== Bordetella pertussis rlmB – 23S rRNA (guanosine-2'-O-)-methyltransferase RlmB [Q7VTK4] ==

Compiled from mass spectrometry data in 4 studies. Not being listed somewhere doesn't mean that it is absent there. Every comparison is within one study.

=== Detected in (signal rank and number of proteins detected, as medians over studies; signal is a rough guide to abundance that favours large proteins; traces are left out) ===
- cultured cells — rank 560 of 1500 (4 studies, 290 to 680)

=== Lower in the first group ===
- hfq deletion vs wild type, both in iron-replete medium, in Bordetella pertussis Tohama I cultured in Steiner-Scholte medium: 2.5x (n=4)
- iron-depleted vs iron-replete medium, wild type, in Bordetella pertussis Tohama I cultured in Steiner-Scholte medium: 2.5x (n=4)